MCTS1 (Malignant T-cell-amplified sequence 1) in Bos taurus

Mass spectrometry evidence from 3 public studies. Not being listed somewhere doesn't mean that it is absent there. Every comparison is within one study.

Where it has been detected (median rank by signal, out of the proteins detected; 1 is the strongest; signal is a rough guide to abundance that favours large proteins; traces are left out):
• skeletal muscle; no. 580 of 940 (1 study)
• sperm; no. 1100 of 2500 (1 study)
• granulosa cells; no. 2800 of 4100 (1 study)